Sgsm2 (Small G protein signaling modulator 2), Rattus norvegicus [A0A0U1RS33]

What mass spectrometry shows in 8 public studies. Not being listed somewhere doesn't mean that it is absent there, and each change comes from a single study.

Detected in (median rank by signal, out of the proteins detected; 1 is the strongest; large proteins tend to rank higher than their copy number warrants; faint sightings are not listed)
neurointermediate lobe of pituitary [no. 2300 of 7400 (2 studies, 1900 to 2700)]
frontal cortex [no. 3300 of 6700 (1 study)]
heart [no. 3500 of 6700 (1 study)]
cultured neuronal cells [no. 4000 of 6300 (1 study)]
hippocampus [no. 5000 of 8500 (2 studies, 4500 to 5500)]
INS-1E cells [no. 6300 of 10000 (1 study)]

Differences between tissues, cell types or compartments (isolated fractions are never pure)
membrane fraction vs total lysate — Rattus norvegicus INS-1E cells — 1.8-fold higher (n=3)